## Arabidopsis thaliana SQD1 UDP-sulfoquinovose synthase, chloroplastic [O48917]

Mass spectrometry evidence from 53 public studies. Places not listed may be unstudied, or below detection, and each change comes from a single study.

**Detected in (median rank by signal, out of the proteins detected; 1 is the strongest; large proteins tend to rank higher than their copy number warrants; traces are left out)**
cell suspension culture	rank 330 of 4800 (1 study)
shoot	rank 870 of 4400 (5 studies, 310 to 1700)
seedling	rank 950 of 3900 (20 studies, middle half 610 to 1300)
cultured cells	rank 990 of 3500 (3 studies, 110 to 1100)
whole plant	rank 1400 of 4600 (5 studies, 810 to 3500)
leaf epidermis (Arabidopsis thaliana with Fusarium graminearum)	rank 1400 of 3600 (1 study)
root	rank 1700 of 5500 (4 studies, 900 to 4100)
leaf	rank 1500 of 3000 (9 studies, middle half 1100 to 1700)
rosette	rank 1500 of 3100 (4 studies, 580 to 3000)
seedling (Arabidopsis thaliana with Actinacidiphila cocklensis)	rank 1500 of 2400 (1 study)
seedling (Arabidopsis thaliana with Actinacidiphila bryophytorum)	rank 1500 of 2400 (1 study)
leaf epidermis	rank 2100 of 3700 (1 study)
seed	rank 2800 of 4600 (2 studies, 1000 to 4700)

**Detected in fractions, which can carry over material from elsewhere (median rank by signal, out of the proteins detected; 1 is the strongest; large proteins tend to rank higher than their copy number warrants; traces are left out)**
cotyledon, soluble fraction	rank 190 of 1800 (1 study)
cell suspension culture, soluble fraction	rank 720 of 6000 (1 study)
leaf, ammonium sulfate fraction	rank 340 of 1300 (1 study)

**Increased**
72 h vs 48 h after imbibition [seeds of Arabidopsis thaliana Col-0]: 2.1x (n=3)
clpc1 mutant vs wild type [seedlings of Arabidopsis thaliana Col-0]: 1.7x (n=3)
24 h white light vs 0 h (etiolated) [whole seedlings of Arabidopsis thaliana Col-0 grown 3 days in the dark]: 2.5x (n=3)
48 h white light vs 0 h (etiolated) [whole seedlings of Arabidopsis thaliana Col-0 grown 3 days in the dark]: 2.9x (n=3)
72 h white light vs 0 h (etiolated) [whole seedlings of Arabidopsis thaliana Col-0 grown 3 days in the dark]: 3.3x (n=3)
96 h white light vs 0 h (etiolated) [whole seedlings of Arabidopsis thaliana Col-0 grown 3 days in the dark]: 3.2x (n=3)
150 mM NaCl for 2 days vs untreated, in Col-0 [seedlings of Arabidopsis thaliana Col-0]: 2.8x (n=3)
light-grown vs dark-grown [Arabidopsis thaliana cell suspension cultures]: 2.2x (n=4)

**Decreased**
phosphate vs phosphate-starved [Arabidopsis thaliana suspension cell cultures]: 2.9x (n=4)
phosphate vs phosphite [Arabidopsis thaliana suspension cell cultures]: 2.2x (n=4)
bpg2 mutant with heterozygous uS10c deletion vs wild type [3-day-old Arabidopsis thaliana seedlings]: 1.8x (n=3)
lincomycin vs untreated, in Col-0 [6-day-old Arabidopsis thaliana Col-0 seedlings]: 2.3x (n=3)
lincomycin vs untreated, in gun1-102 mutant [6-day-old Arabidopsis thaliana gun1-102 mutant seedlings]: 2.3x (n=3)
var1-1 mutant vs wild type, under cold stress at 12 °C [whole Arabidopsis thaliana plants]: 1.8x (n=3)
48 h phosphate resupply vs continued phosphate starvation [shoots of Arabidopsis thaliana seedlings]: 2x (n=4)
nitrogen starvation vs control with nitrogen [Arabidopsis thaliana Col-0 plants]: 1.8x (n=4)
carbon starvation vs control with carbon, in atg5 knockout [Arabidopsis thaliana plants]: 2.4x (n=4)
nitrogen starvation vs control with nitrogen, in atg5 knockout [Arabidopsis thaliana plants]: 3.3x (n=4)
carbon starvation vs control with carbon, in atg7 knockout [Arabidopsis thaliana plants]: 2.4x (n=4); this study has 3 more such comparisons